## Fast myosin heavy chain HCII (MYH1D), Gallus gallus [Q8JG72]

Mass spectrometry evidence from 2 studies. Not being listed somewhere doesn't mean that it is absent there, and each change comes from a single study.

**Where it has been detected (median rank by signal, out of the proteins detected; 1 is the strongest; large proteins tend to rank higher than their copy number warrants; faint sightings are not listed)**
breast muscle [rank 64 of 1300 (1 study)]
chondrogenic micromass culture [rank 980 of 5900 (1 study)]

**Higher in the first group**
chondrogenic micromass cultures from chicken embryonic limb bud chondroprogenitor cells; day 6 vs day 1 of chondrogenic culture: 1.5× (n=3)

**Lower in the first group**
chondrogenic micromass cultures from chicken embryonic limb bud chondroprogenitor cells; day 15 vs day 1 of chondrogenic culture: 3.9× (n=3)